## IFT140 L1399P versus wild-type IFT140 interactors in human HEK293 cells

IFT140 is a large WD-repeat and tetratricopeptide-repeat protein within intraflagellar transport complex A, and its mutations cause a spectrum of ciliopathies. HEK293 cells stably expressing Strep/Flag-tagged IFT140 L1399P were compared with cells expressing tagged wild-type IFT140 by Strep-Tactin affinity purification.

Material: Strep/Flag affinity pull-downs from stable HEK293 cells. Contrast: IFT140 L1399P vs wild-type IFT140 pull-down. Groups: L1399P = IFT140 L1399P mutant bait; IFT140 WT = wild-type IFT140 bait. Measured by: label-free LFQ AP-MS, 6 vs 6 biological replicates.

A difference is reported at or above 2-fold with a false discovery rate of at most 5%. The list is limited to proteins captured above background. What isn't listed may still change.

Of 2977 proteins compared, none was higher and 5 lower in “L1399P” than in “IFT140 WT”.

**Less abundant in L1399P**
- WDR19 [33×]
- WDR35 [28×]
- IFT122 [24×]
- IFT140 [12×]
- TTC21B [12×]

L1399P sharply reduces recovery of the bait itself, together with WDR19, WDR35, IFT122 and TTC21B. Part of the loss of IFT-A partners probably reflects instability or poor expression of the mutant protein, but most partners fall further than the bait, pointing also to a defect in complex binding.